Title: Equus caballus PLA2G2A (Phospholipase A2)

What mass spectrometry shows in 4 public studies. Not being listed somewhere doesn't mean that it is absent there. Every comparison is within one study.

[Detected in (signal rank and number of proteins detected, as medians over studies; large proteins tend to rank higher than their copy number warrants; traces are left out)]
• endometrium | #240 of 2000 (1 study)
• yolk sac fluid | #150 of 660 (1 study)
• superficial digital flexor tendon | #560 of 4600 (1 study)
• deep digital flexor tendon | #690 of 3900 (1 study)
• articular cartilage | #910 of 3000 (1 study)

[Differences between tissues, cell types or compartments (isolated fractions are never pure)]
• deep digital flexor tendon vs common digital extensor tendon — Equus caballus — 7.1x higher (n=19)
• superficial digital flexor tendon vs common digital extensor tendon — Equus caballus — 13x higher (n=19)